# Arabidopsis thaliana Protein kinase superfamily protein (At1g48210)

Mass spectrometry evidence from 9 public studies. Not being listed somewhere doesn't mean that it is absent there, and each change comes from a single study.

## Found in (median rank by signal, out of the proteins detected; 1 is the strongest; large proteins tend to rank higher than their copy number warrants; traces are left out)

* whole plant  no. 2800 of 10000 (1 study)
* leaf  no. 1700 of 2600 (1 study)
* seedling  no. 4000 of 6800 (1 study)
* seed  no. 4400 of 7800 (1 study)

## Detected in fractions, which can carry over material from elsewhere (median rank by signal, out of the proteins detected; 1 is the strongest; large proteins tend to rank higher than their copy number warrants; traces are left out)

* cultured cells, clathrin-coated vesicles  no. 300 of 3400 (1 study)

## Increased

* leaves of 28-day-old Arabidopsis thaliana plants; pNHP1 line vs wild type: 1.9× (n=3)
* leaves of 28-day-old Arabidopsis thaliana plants; pNHP2 line vs wild type: 1.7× (n=3)
* Arabidopsis thaliana plants; nitrogen starvation vs control with nitrogen, in atg5 knockout: 3.3× (n=4)
* Arabidopsis thaliana plants; nitrogen starvation vs control with nitrogen, in atg7 knockout: 3.1× (n=4)
* Arabidopsis thaliana plants; nitrogen starvation vs control with nitrogen, in atg8 nine-gene mutant: 3.1× (n=4)

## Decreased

* whole seedlings of Arabidopsis thaliana Col-0 grown 3 days in the dark; 72 h white light vs 0 h (etiolated): 5.2× (n=3)
* whole seedlings of Arabidopsis thaliana Col-0 grown 3 days in the dark; 96 h white light vs 0 h (etiolated): 4.3× (n=3)

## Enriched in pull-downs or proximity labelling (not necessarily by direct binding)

* streptavidin pull-downs from roots of Arabidopsis thaliana seedlings fed biotin; CASP1-TurboID vs cytosolic TurboID: quantified only in CASP1-TurboID (n=3)